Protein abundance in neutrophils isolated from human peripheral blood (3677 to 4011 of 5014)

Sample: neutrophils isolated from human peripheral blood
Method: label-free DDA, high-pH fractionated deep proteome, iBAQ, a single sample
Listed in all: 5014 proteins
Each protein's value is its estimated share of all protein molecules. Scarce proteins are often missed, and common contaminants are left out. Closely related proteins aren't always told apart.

3677. PARP12 – Protein mono-ADP-ribosyltransferase PARP12  1.8 ppm
3678. GIMAP1 – GTPase IMAP family member 1  1.7 ppm
3679. GTPBP3 – 5-taurinomethyluridine-[tRNA] synthase subunit GTPB3, mitochondrial  1.7 ppm
3680. MORC3 – MORC family CW-type zinc finger protein 3  1.7 ppm
3681. COQ8A – Atypical kinase COQ8A, mitochondrial  1.7 ppm
3682. ZFP91 – E3 ubiquitin-protein ligase ZFP91  1.7 ppm
3683. ZNF384 – Zinc finger protein 384  1.7 ppm
3684. CARD6 – Caspase recruitment domain-containing protein 6  1.7 ppm
3685. MRPL49 – Large ribosomal subunit protein mL49  1.7 ppm
3686. VTN – Vitronectin  1.7 ppm
3687. ARL6IP4 – ADP-ribosylation factor-like protein 6-interacting protein 4  1.7 ppm
3688. SCAF8 – SR-related and CTD-associated factor 8  1.7 ppm
3689. DNAJC17 – DnaJ homolog subfamily C member 17  1.7 ppm
3690. NCEH1 – Neutral cholesterol ester hydrolase 1  1.7 ppm
3691. STAU1 – Double-stranded RNA-binding protein Staufen homolog 1  1.7 ppm
3692. CD37 – Leukocyte antigen CD37  1.7 ppm
3693. WDR48 – WD repeat-containing protein 48  1.7 ppm
3694. MTSS1 – Protein MTSS 1  1.7 ppm
3695. FAHD2A/FAHD2B – Oxaloacetate tautomerase FAHD2A, mitochondrial  1.7 ppm
3696. GOLGA3 – Golgin subfamily A member 3  1.7 ppm
3697. MINDY2 – Ubiquitin carboxyl-terminal hydrolase MINDY-2  1.7 ppm
3698. AP5Z1 – AP-5 complex subunit zeta-1  1.7 ppm
3699. ZYG11B – Protein zyg-11 homolog B  1.7 ppm
3700. MSH6 – DNA mismatch repair protein Msh6  1.7 ppm
3701. PNPLA6 – Patatin-like phospholipase domain-containing protein 6  1.7 ppm
3702. ASNS – Asparagine synthetase [glutamine-hydrolyzing]  1.7 ppm
3703. KLKB1 – Plasma kallikrein  1.7 ppm
3704. WDR7 – WD repeat-containing protein 7  1.7 ppm
3705. MKNK1 – MAP kinase-interacting serine/threonine-protein kinase 1  1.7 ppm
3706. GPA33 – Cell surface A33 antigen  1.7 ppm
3707. KDSR – 3-ketodihydrosphingosine reductase  1.7 ppm
3708. TLR1 – Toll-like receptor 1  1.7 ppm
3709. DPY19L3 – Protein C-mannosyl-transferase DPY19L3  1.7 ppm
3710. UBE2O – (E3-independent) E2 ubiquitin-conjugating enzyme  1.7 ppm
3711. DHX36 – ATP-dependent DNA/RNA helicase DHX36  1.7 ppm
3712. MAP4K4 – Mitogen-activated protein kinase kinase kinase kinase 4  1.7 ppm
3713. DGAT2 – Diacylglycerol O-acyltransferase 2  1.7 ppm
3714. BSDC1 – BSD domain-containing protein 1  1.6 ppm
3715. SDF4 – 45 kDa calcium-binding protein  1.6 ppm
3716. ETV6 – Transcription factor ETV6  1.6 ppm
3717. MTHFR – Methylenetetrahydrofolate reductase (NADPH)  1.6 ppm
3718. PRR14 – Proline-rich protein 14  1.6 ppm
3719. SIRT6 – NAD-dependent protein deacylase sirtuin-6  1.6 ppm
3720. MFAP1 – Microfibrillar-associated protein 1  1.6 ppm
3721. ATL2 – Atlastin-2  1.6 ppm
3722. RTF1 – RNA polymerase-associated protein RTF1 homolog  1.6 ppm
3723. FCHO1 – F-BAR domain only protein 1  1.6 ppm
3724. RAB12 – Ras-related protein Rab-12  1.6 ppm
3725. PPP4R3A – Serine/threonine-protein phosphatase 4 regulatory subunit 3A  1.6 ppm
3726. RPTOR – Regulatory-associated protein of mTOR  1.6 ppm
3727. NLN – Neurolysin, mitochondrial  1.6 ppm
3728. LRCH3 – DISP complex protein LRCH3  1.6 ppm
3729. TBCK – TBC domain-containing protein kinase-like protein  1.6 ppm
3730. SON – Protein SON  1.6 ppm
3731. DNAJA3 – DnaJ homolog subfamily A member 3, mitochondrial  1.6 ppm
3732. CDK5RAP2 – CDK5 regulatory subunit-associated protein 2  1.6 ppm
3733. VEZF1 – Vascular endothelial zinc finger 1  1.6 ppm
3734. ACSF3 – Malonate--CoA ligase ACSF3, mitochondrial  1.6 ppm
3735. MALT1 – Mucosa-associated lymphoid tissue lymphoma translocation protein 1  1.6 ppm
3736. DHX38 – Pre-mRNA-splicing factor ATP-dependent RNA helicase PRP16  1.6 ppm
3737. GNPAT – Dihydroxyacetone phosphate acyltransferase  1.6 ppm
3738. CPSF2 – Cleavage and polyadenylation specificity factor subunit 2  1.6 ppm
3739. PLXDC2 – Plexin domain-containing protein 2  1.6 ppm
3740. CENPK – Centromere protein K  1.6 ppm
3741. AKAP8 – A-kinase anchor protein 8  1.6 ppm
3742. MFN2 – Mitofusin-2  1.6 ppm
3743. ABHD17A – Alpha/beta hydrolase domain-containing protein 17A  1.6 ppm
3744. INPPL1 – Phosphatidylinositol 3,4,5-trisphosphate 5-phosphatase 2  1.6 ppm
3745. IDUA – Alpha-L-iduronidase  1.6 ppm
3746. PXMP2 – Peroxisomal membrane protein 2  1.6 ppm
3747. SMC4 – Structural maintenance of chromosomes protein 4  1.6 ppm
3748. KYAT1 – Kynurenine--oxoglutarate transaminase 1  1.6 ppm
3749. CFH – Complement factor H  1.6 ppm
3750. CNOT6L/CNOT6 – CCR4-NOT transcription complex subunit 6-like  1.6 ppm
3751. AGO4 – Protein argonaute-4  1.6 ppm
3752. TRIM22 – E3 ubiquitin-protein ligase TRIM22  1.6 ppm
3753. UBL7 – Ubiquitin-like protein 7  1.6 ppm
3754. GPR108 – Protein GPR108  1.6 ppm
3755. TRAPPC14 – Trafficking protein particle complex subunit 14  1.6 ppm
3756. ALG13 – UDP-N-acetylglucosamine transferase subunit ALG13  1.6 ppm
3757. RICTOR – Rapamycin-insensitive companion of mTOR  1.6 ppm
3758. ZC3H18 – Zinc finger CCCH domain-containing protein 18  1.6 ppm
3759. DHX57 – Putative ATP-dependent RNA helicase DHX57  1.6 ppm
3760. TRAF2 – TNF receptor-associated factor 2  1.6 ppm
3761. KDM3B – Lysine-specific demethylase 3B  1.5 ppm
3762. TPST2 – Protein-tyrosine sulfotransferase 2  1.5 ppm
3763. NT5DC3 – 5'-nucleotidase domain-containing protein 3  1.5 ppm
3764. MPG – DNA-3-methyladenine glycosylase  1.5 ppm
3765. SCARB2 – Lysosome membrane protein 2  1.5 ppm
3766. AP5B1 – AP-5 complex subunit beta-1  1.5 ppm
3767. TRRAP – Transformation/transcription domain-associated protein  1.5 ppm
3768. SMPD4 – Sphingomyelin phosphodiesterase 4  1.5 ppm
3769. COQ7 – NADPH-dependent 3-demethoxyubiquinone 3-hydroxylase, mitochondrial  1.5 ppm
3770. TMOD1 – Tropomodulin-1  1.5 ppm
3771. THOC3 – THO complex subunit 3  1.5 ppm
3772. GTF2I – General transcription factor II-I  1.5 ppm
3773. CDC123 – Translation initiation factor eIF2 assembly protein  1.5 ppm
3774. CEP97 – Centrosomal protein of 97 kDa  1.5 ppm
3775. ATAD2B – ATPase family AAA domain-containing protein 2B  1.5 ppm
3776. INTS4 – Integrator complex subunit 4  1.5 ppm
3777. DENND1A – DENN domain-containing protein 1A  1.5 ppm
3778. CEP170 – Centrosomal protein of 170 kDa  1.5 ppm
3779. SLC25A13 – Electrogenic aspartate/glutamate antiporter SLC25A13, mitochondrial  1.5 ppm
3780. FUBP3 – Far upstream element-binding protein 3  1.5 ppm
3781. RNF123 – E3 ubiquitin-protein ligase RNF123  1.5 ppm
3782. SHC1 – SHC-transforming protein 1  1.5 ppm
3783. NELFE – Negative elongation factor E  1.5 ppm
3784. MTIF3 – Translation initiation factor IF-3, mitochondrial  1.5 ppm
3785. SERPINA10 – Protein Z-dependent protease inhibitor  1.5 ppm
3786. AKNA – Microtubule organization protein AKNA  1.5 ppm
3787. TFPT – TCF3 fusion partner  1.5 ppm
3788. CD38 – ADP-ribosyl cyclase/cyclic ADP-ribose hydrolase 1  1.5 ppm
3789. WIPI2 – WD repeat domain phosphoinositide-interacting protein 2  1.5 ppm
3790. FLAD1 – FAD synthase  1.5 ppm
3791. PTPMT1 – Phosphatidylglycerophosphatase and protein-tyrosine phosphatase 1  1.5 ppm
3792. CRAT – Carnitine O-acetyltransferase  1.5 ppm
3793. ODR4 – Protein odr-4 homolog  1.5 ppm
3794. RBM47 – RNA-binding protein 47  1.5 ppm
3795. PIGU – GPI-anchor transamidase component PIGU  1.5 ppm
3796. PLEKHG3 – Pleckstrin homology domain-containing family G member 3  1.5 ppm
3797. PPM1M – Protein phosphatase 1M  1.5 ppm
3798. GTF2F2 – General transcription factor IIF subunit 2  1.5 ppm
3799. TASOR – Protein TASOR  1.5 ppm
3800. R3HCC1 – R3H and coiled-coil domain-containing protein 1  1.5 ppm
3801. FBXL20 – F-box/LRR-repeat protein 20  1.5 ppm
3802. SLC25A22/SLC25A18 – Mitochondrial glutamate carrier 1  1.5 ppm
3803. ZFYVE1 – Zinc finger FYVE domain-containing protein 1  1.5 ppm
3804. SNX12 – Sorting nexin-12  1.5 ppm
3805. RIMOC1 – RAB7A-interacting MON1-CCZ1 complex subunit 1  1.5 ppm
3806. METTL3 – N(6)-adenosine-methyltransferase catalytic subunit METTL3  1.5 ppm
3807. CASS4 – Cas scaffolding protein family member 4  1.5 ppm
3808. CCDC9 – Coiled-coil domain-containing protein 9  1.4 ppm
3809. STK3 – Serine/threonine-protein kinase 3  1.4 ppm
3810. HMGB3 – High mobility group protein B3  1.4 ppm
3811. HIRA – Protein HIRA  1.4 ppm
3812. CUX1 – Homeobox protein cut-like 1  1.4 ppm
3813. FXR1 – RNA-binding protein FXR1  1.4 ppm
3814. SMYD5 – Protein-lysine N-trimethyltransferase SMYD5  1.4 ppm
3815. IL1RAP – Interleukin-1 receptor accessory protein  1.4 ppm
3816. CLASP1 – CLIP-associating protein 1  1.4 ppm
3817. RAPGEF2 – Rap guanine nucleotide exchange factor 2  1.4 ppm
3818. DSCAML1/DSCAM – Cell adhesion molecule DSCAML1  1.4 ppm
3819. PYCR3 – Pyrroline-5-carboxylate reductase 3  1.4 ppm
3820. C5 – Complement C5  1.4 ppm
3821. EIF4EBP1 – Eukaryotic translation initiation factor 4E-binding protein 1  1.4 ppm
3822. NDUFA12 – NADH dehydrogenase [ubiquinone] 1 alpha subcomplex subunit 12  1.4 ppm
3823. NFIC – Nuclear factor 1 C-type  1.4 ppm
3824. MBP – Myelin basic protein  1.4 ppm
3825. PSPH – Phosphoserine phosphatase  1.4 ppm
3826. PPP1R14B – Protein phosphatase 1 regulatory subunit 14B  1.4 ppm
3827. ARL6 – ADP-ribosylation factor-like protein 6  1.4 ppm
3828. TOX4 – TOX high mobility group box family member 4  1.4 ppm
3829. DOHH – Deoxyhypusine hydroxylase  1.4 ppm
3830. ARIH1 – E3 ubiquitin-protein ligase ARIH1  1.4 ppm
3831. RAB28 – Ras-related protein Rab-28  1.4 ppm
3832. FIBP – Acidic fibroblast growth factor intracellular-binding protein  1.4 ppm
3833. THOC1 – THO complex subunit 1  1.4 ppm
3834. GOLGA4 – Golgin subfamily A member 4  1.4 ppm
3835. UBE3A – Ubiquitin-protein ligase E3A  1.4 ppm
3836. ABCB7 – Iron-sulfur clusters transporter ABCB7, mitochondrial  1.4 ppm
3837. DNAJC19 – Mitochondrial import inner membrane translocase subunit TIM14  1.4 ppm
3838. RELL1 – RELT-like protein 1  1.4 ppm
3839. MRPS14 – Small ribosomal subunit protein uS14m  1.4 ppm
3840. QPCTL – Glutaminyl-peptide cyclotransferase-like protein  1.4 ppm
3841. GSTCD – Glutathione S-transferase C-terminal domain-containing protein  1.4 ppm
3842. PPIL4 – Peptidyl-prolyl cis-trans isomerase-like 4  1.4 ppm
3843. RFT1 – Man(5)GlcNAc(2)-PP-dolichol translocation protein RFT1  1.4 ppm
3844. CWC15 – Spliceosome-associated protein CWC15 homolog  1.4 ppm
3845. HSPA1L – Heat shock 70 kDa protein 1-like  1.4 ppm
3846. ITGA9 – Integrin alpha-9  1.4 ppm
3847. UBFD1 – Ubiquitin domain-containing protein UBFD1  1.4 ppm
3848. ATP13A2 – Polyamine-transporting ATPase 13A2  1.4 ppm
3849. TFEB – Transcription factor EB  1.4 ppm
3850. SH3BP5L – SH3 domain-binding protein 5-like  1.3 ppm
3851. GNA15 – Guanine nucleotide-binding protein subunit alpha-15  1.3 ppm
3852. TDP2 – Tyrosyl-DNA phosphodiesterase 2  1.3 ppm
3853. IRF5 – Interferon regulatory factor 5  1.3 ppm
3854. PBRM1 – Protein polybromo-1  1.3 ppm
3855. TOMM22 – Mitochondrial import receptor subunit TOM22 homolog  1.3 ppm
3856. ZNF326 – DBIRD complex subunit ZNF326  1.3 ppm
3857. USP25 – Ubiquitin carboxyl-terminal hydrolase 25  1.3 ppm
3858. RALBP1 – RalA-binding protein 1  1.3 ppm
3859. CLCN7 – H(+)/Cl(-) exchange transporter 7  1.3 ppm
3860. CCDC6 – Coiled-coil domain-containing protein 6  1.3 ppm
3861. MED1 – Mediator of RNA polymerase II transcription subunit 1  1.3 ppm
3862. PTCD1/ATP5MF – Pentatricopeptide repeat-containing protein 1, mitochondrial  1.3 ppm
3863. RRM1 – Ribonucleoside-diphosphate reductase large subunit  1.3 ppm
3864. LPIN2 – Phosphatidate phosphatase LPIN2  1.3 ppm
3865. CALCOCO1 – Calcium-binding and coiled-coil domain-containing protein 1  1.3 ppm
3866. EPN1 – Epsin-1  1.3 ppm
3867. ABCA13 – ATP-binding cassette sub-family A member 13  1.3 ppm
3868. BGN – Biglycan  1.3 ppm
3869. RABEPK – Rab9 effector protein with kelch motifs  1.3 ppm
3870. MRPL13 – Large ribosomal subunit protein uL13m  1.3 ppm
3871. EMC3 – ER membrane protein complex subunit 3  1.3 ppm
3872. TMEM106B – Transmembrane protein 106B  1.3 ppm
3873. MSL1 – Male-specific lethal 1 homolog  1.3 ppm
3874. NDEL1 – Nuclear distribution protein nudE-like 1  1.3 ppm
3875. RAB11FIP3 – Rab11 family-interacting protein 3  1.3 ppm
3876. GOLGA5 – Golgin subfamily A member 5  1.3 ppm
3877. NCKAP1 – Nck-associated protein 1  1.3 ppm
3878. GALNT10 – Polypeptide N-acetylgalactosaminyltransferase 10  1.3 ppm
3879. AP4E1 – AP-4 complex subunit epsilon-1  1.3 ppm
3880. JAK2 – Tyrosine-protein kinase JAK2  1.3 ppm
3881. RABEP2 – Rab GTPase-binding effector protein 2  1.3 ppm
3882. NUP188 – Nucleoporin NUP188  1.3 ppm
3883. SLC41A3 – Solute carrier family 41 member 3  1.3 ppm
3884. CFHR1/CFHR2 – Complement factor H-related protein 1  1.3 ppm
3885. PDE4D – 3',5'-cyclic-AMP phosphodiesterase 4D  1.3 ppm
3886. TEX10 – Testis-expressed protein 10  1.3 ppm
3887. ATP9A – Probable phospholipid-transporting ATPase IIA  1.3 ppm
3888. APTX – Aprataxin  1.3 ppm
3889. UBE2Q1 – Ubiquitin-conjugating enzyme E2 Q1  1.3 ppm
3890. MSH3 – DNA mismatch repair protein Msh3  1.3 ppm
3891. MGAT5 – Alpha-1,6-mannosylglycoprotein 6-beta-N-acetylglucosaminyltransferase A  1.3 ppm
3892. LY75 – Lymphocyte antigen 75  1.3 ppm
3893. RANBP10 – Ran-binding protein 10  1.3 ppm
3894. ANKRD28 – Serine/threonine-protein phosphatase 6 regulatory ankyrin repeat subunit A  1.3 ppm
3895. MED21 – Mediator of RNA polymerase II transcription subunit 21  1.3 ppm
3896. CRBN – Protein cereblon  1.3 ppm
3897. MYO1C – Unconventional myosin-Ic  1.3 ppm
3898. RPRD1A – Regulation of nuclear pre-mRNA domain-containing protein 1A  1.3 ppm
3899. CENPB – Major centromere autoantigen B  1.3 ppm
3900. DDB2 – DNA damage-binding protein 2  1.3 ppm
3901. CNNM3 – Metal transporter CNNM3  1.2 ppm
3902. JMJD7/PLA2G4B – Bifunctional peptidase and (3S)-lysyl hydroxylase JMJD7  1.2 ppm
3903. TUBA1A – Tubulin alpha-1A chain  1.2 ppm
3904. UBXN7 – UBX domain-containing protein 7  1.2 ppm
3905. RETREG2 – Reticulophagy regulator 2  1.2 ppm
3906. SERPIND1 – Heparin cofactor 2  1.2 ppm
3907. MAPK7 – Mitogen-activated protein kinase 7  1.2 ppm
3908. ZBP1 – Z-DNA-binding protein 1  1.2 ppm
3909. CLEC4A – C-type lectin domain family 4 member A  1.2 ppm
3910. TRPM2 – Transient receptor potential cation channel subfamily M member 2  1.2 ppm
3911. FSCN1 – Fascin  1.2 ppm
3912. SDE2 – Splicing regulator SDE2  1.2 ppm
3913. TRIM38 – E3 ubiquitin-protein ligase TRIM38  1.2 ppm
3914. MILR1 – Allergin-1  1.2 ppm
3915. CPEB4 – Cytoplasmic polyadenylation element-binding protein 4  1.2 ppm
3916. CHMP5 – Charged multivesicular body protein 5  1.2 ppm
3917. AGO2 – Protein argonaute-2  1.2 ppm
3918. ECE1 – Endothelin-converting enzyme 1  1.2 ppm
3919. XPC – DNA repair protein complementing XP-C cells  1.2 ppm
3920. ZFAND1 – AN1-type zinc finger protein 1  1.2 ppm
3921. KIF21B – Kinesin-like protein KIF21B  1.2 ppm
3922. BACH1 – Transcription regulator protein BACH1  1.2 ppm
3923. CDC23 – Cell division cycle protein 23 homolog  1.2 ppm
3924. WDR55 – WD repeat-containing protein 55  1.2 ppm
3925. ALDH1B1 – Aldehyde dehydrogenase X, mitochondrial  1.2 ppm
3926. PHC3 – Polyhomeotic-like protein 3  1.2 ppm
3927. IFIT5 – Interferon-induced protein with tetratricopeptide repeats 5  1.2 ppm
3928. SHARPIN – Sharpin  1.2 ppm
3929. MTX1 – Metaxin-1  1.2 ppm
3930. TMEM102 – Transmembrane protein 102  1.2 ppm
3931. ATP6V0A2 – V-type proton ATPase 116 kDa subunit a 2  1.2 ppm
3932. CHAMP1 – Chromosome alignment-maintaining phosphoprotein 1  1.2 ppm
3933. VPS13A – Intermembrane lipid transfer protein VPS13A  1.2 ppm
3934. SCPEP1 – Retinoid-inducible serine carboxypeptidase  1.2 ppm
3935. JMJD6 – Bifunctional arginine demethylase and lysyl-hydroxylase JMJD6  1.2 ppm
3936. EHHADH – Peroxisomal bifunctional enzyme  1.2 ppm
3937. EIF2AK4 – eIF-2-alpha kinase GCN2  1.2 ppm
3938. NOSIP – Nitric oxide synthase-interacting protein  1.2 ppm
3939. MPPE1 – Metallophosphoesterase 1  1.2 ppm
3940. PDCL3 – Phosducin-like protein 3  1.2 ppm
3941. ADI1 – Acireductone dioxygenase  1.2 ppm
3942. DNASE2 – Deoxyribonuclease-2-alpha  1.2 ppm
3943. KMT5A – N-lysine methyltransferase KMT5A  1.2 ppm
3944. APLP2 – Amyloid beta precursor like protein 2  1.2 ppm
3945. ODF2 – Outer dense fiber protein 2  1.2 ppm
3946. TBC1D22B – TBC1 domain family member 22B  1.2 ppm
3947. ABCC1 – Multidrug resistance-associated protein 1  1.2 ppm
3948. CC2D1A – Coiled-coil and C2 domain-containing protein 1A  1.1 ppm
3949. ALG3 – Dol-P-Man:Man(5)GlcNAc(2)-PP-Dol alpha-1,3-mannosyltransferase  1.1 ppm
3950. SNTB2 – Beta-2-syntrophin  1.1 ppm
3951. POLR2E – DNA-directed RNA polymerases I, II, and III subunit RPABC1  1.1 ppm
3952. PDP1 – [Pyruvate dehydrogenase [acetyl-transferring]]-phosphatase 1, mitochondrial  1.1 ppm
3953. SBF1 – Myotubularin-related protein 5  1.1 ppm
3954. MCM3 – DNA replication licensing factor MCM3  1.1 ppm
3955. LIMK2 – LIM domain kinase 2  1.1 ppm
3956. TBC1D24 – TBC1 domain family member 24  1.1 ppm
3957. AP5M1 – AP-5 complex subunit mu-1  1.1 ppm
3958. GOLGB1 – Golgin subfamily B member 1  1.1 ppm
3959. MAP3K8 – Mitogen-activated protein kinase kinase kinase 8  1.1 ppm
3960. FAM184A – Protein FAM184A  1.1 ppm
3961. GUCD1 – Protein GUCD1  1.1 ppm
3962. C1S – Complement C1s subcomponent  1.1 ppm
3963. ZFR – Zinc finger RNA-binding protein  1.1 ppm
3964. SMARCC1 – SWI/SNF complex subunit SMARCC1  1.1 ppm
3965. PDPR – Pyruvate dehydrogenase phosphatase regulatory subunit, mitochondrial  1.1 ppm
3966. SCAF11 – Protein SCAF11  1.1 ppm
3967. UQCC1 – Ubiquinol-cytochrome c reductase complex assembly factor 1  1.1 ppm
3968. CNOT11 – CCR4-NOT transcription complex subunit 11  1.1 ppm
3969. CSNK1G1 – Casein kinase I isoform gamma-1  1.1 ppm
3970. SYNRG – Synergin gamma  1.1 ppm
3971. C9orf78 – Splicing factor C9orf78  1.1 ppm
3972. RETREG3 – Reticulophagy regulator 3  1.1 ppm
3973. FOXK1 – Forkhead box protein K1  1.1 ppm
3974. DIP2A – Disco-interacting protein 2 homolog A  1.1 ppm
3975. ANKLE2 – Ankyrin repeat and LEM domain-containing protein 2  1.1 ppm
3976. PTAR1 – Protein prenyltransferase alpha subunit repeat-containing protein 1  1.1 ppm
3977. LGALS8 – Galectin-8  1.1 ppm
3978. SS18L1 – Calcium-responsive transactivator  1.1 ppm
3979. ACOX3 – Peroxisomal acyl-coenzyme A oxidase 3  1.1 ppm
3980. TOMM34 – Mitochondrial import receptor subunit TOM34  1.1 ppm
3981. NIN – Ninein  1.1 ppm
3982. MED11 – Mediator of RNA polymerase II transcription subunit 11  1.1 ppm
3983. SERPINF1 – Pigment epithelium-derived factor  1.1 ppm
3984. NMRAL1 – NmrA-like family domain-containing protein 1  1.1 ppm
3985. C3AR1 – C3a anaphylatoxin chemotactic receptor  1.1 ppm
3986. BAK1 – Bcl-2 homologous antagonist/killer  1.1 ppm
3987. GSK3B – Glycogen synthase kinase-3 beta  1.1 ppm
3988. CTBP2 – C-terminal-binding protein 2  1.1 ppm
3989. TDRD3 – Tudor domain-containing protein 3  1.1 ppm
3990. MAEA – E3 ubiquitin-protein transferase MAEA  1.1 ppm
3991. HECTD1 – E3 ubiquitin-protein ligase HECTD1  1.1 ppm
3992. GOSR2 – Golgi SNAP receptor complex member 2  1.1 ppm
3993. ARID3B – AT-rich interactive domain-containing protein 3B  1.1 ppm
3994. SFSWAP – Splicing factor, suppressor of white-apricot homolog  1.1 ppm
3995. THG1L – Probable tRNA(His) guanylyltransferase  1.1 ppm
3996. NBAS – NBAS subunit of NRZ tethering complex  1.1 ppm
3997. IPO8 – Importin-8  1.1 ppm
3998. FNDC3B – Fibronectin type III domain-containing protein 3B  1.1 ppm
3999. KIAA1143 – Uncharacterized protein KIAA1143  1.1 ppm
4000. SLC38A10 – Solute carrier family 38 member 10  1.1 ppm
4001. DCP1A – mRNA-decapping enzyme 1A  1.1 ppm
4002. PHF2 – Lysine-specific demethylase PHF2  1.1 ppm
4003. RABGAP1 – Rab GTPase-activating protein 1  1.1 ppm
4004. RUNX2 – Runt-related transcription factor 2  1.1 ppm
4005. CTR9 – RNA polymerase-associated protein CTR9 homolog  1.1 ppm
4006. SMG8 – Nonsense-mediated mRNA decay factor SMG8  1.1 ppm
4007. CERK – Ceramide kinase  1.1 ppm
4008. BNIP1 – Vesicle transport protein SEC20  1.1 ppm
4009. RBP4 – Retinol-binding protein 4  1.1 ppm
4010. CSTF2T – Cleavage stimulation factor subunit 2 tau variant  1.1 ppm
4011. TUBGCP4 – Gamma-tubulin complex component 4  1.1 ppm